== Surface proteins of Corynebacterium diphtheriae strain 1737 under iron restriction with EDDHA versus high iron ==

Cells of toxigenic Corynebacterium diphtheriae were grown in defined medium either with a high concentration of ferric chloride or with the iron chelator EDDHA plus a lower amount of ferric chloride. Surface-exposed proteins were then released from intact cells by a short trypsin digestion. The iron-sensing repressor DtxR represses siderophore and heme-uptake systems when iron is plentiful, so chelating iron should relieve this repression.

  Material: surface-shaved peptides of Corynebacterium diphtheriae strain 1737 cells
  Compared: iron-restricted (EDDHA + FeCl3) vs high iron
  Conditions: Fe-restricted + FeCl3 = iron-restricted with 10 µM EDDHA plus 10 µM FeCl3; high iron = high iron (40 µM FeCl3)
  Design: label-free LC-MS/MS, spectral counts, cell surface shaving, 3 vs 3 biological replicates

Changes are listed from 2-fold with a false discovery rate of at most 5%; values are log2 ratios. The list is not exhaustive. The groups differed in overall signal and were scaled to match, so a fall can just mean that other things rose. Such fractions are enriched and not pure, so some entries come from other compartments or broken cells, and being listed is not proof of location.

Of 627 proteins compared, 9 were higher and 2 lower in “Fe-restricted + FeCl3” than in “high iron”.

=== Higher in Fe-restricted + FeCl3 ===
Gene,Protein,Log2 ratio,Same direction in,q
irp6A,Ferrisiderophore receptor Irp6A,+4.7,3/3,7e-05
DIP1062,Putative iron-siderophore uptake system exported solute-binding component,+2.8,3/3,0.001

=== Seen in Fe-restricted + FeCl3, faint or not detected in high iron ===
Gene,Protein,Replicates detected
ChtC,Putative membrane protein,3/3
ChtA,Putative membrane protein,3/3
HbpA,Putative membrane protein,3/3
hmuT,Iron-related transport system receptor protein,3/3
CirA,Putative membrane protein,3/3
DIP2128,Putative substrate-binding transport protein,3/3
HtaA,Putative membrane protein,3/3

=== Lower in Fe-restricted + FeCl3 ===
Gene,Description,Log2 ratio,Same direction in,q
DIP1445,DUF349 domain-containing protein,-1.6,3/3,0.03

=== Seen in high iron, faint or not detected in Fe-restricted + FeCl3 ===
Gene,Protein,Replicates detected
DIP2253,DUF5926 domain-containing protein,3/3

The ferrisiderophore receptor Irp6A rose strongly, and the siderophore-binding protein DIP1062 also increased under iron restriction. The heme-binding surface proteins HtaA, ChtA, ChtC, HbpA and CirA, together with the heme transport receptor HmuT, were detected only on iron-restricted cells. This is consistent with relief of DtxR repression even though no heme was supplied.